== Drosophila melanogaster Elp2 – Elongator complex protein 2 ==

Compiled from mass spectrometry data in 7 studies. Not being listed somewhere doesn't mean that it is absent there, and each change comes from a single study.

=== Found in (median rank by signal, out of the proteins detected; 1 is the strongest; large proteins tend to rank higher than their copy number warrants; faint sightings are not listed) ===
- S2R+ cells: no. 1300 of 4200 (1 study)
- preblastoderm embryo extract: no. 1100 of 2500 (1 study)
- prepupa: no. 2100 of 6900 (1 study)
- head: no. 2200 of 5800 (2 studies, 1300 to 3200)
- larva: no. 2400 of 5100 (2 studies, 1700 to 3200)
- testis: no. 3300 of 5700 (1 study)

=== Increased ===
- fat body of third instar Drosophila melanogaster larvae; POLγ exonuclease-deficient mtDNA mutator vs tamas wild-type control: 2.2x (n=4)
- whole third instar Drosophila melanogaster larvae; POLγ exonuclease-deficient mtDNA mutator vs tamas wild-type control: 2.7x (n=4)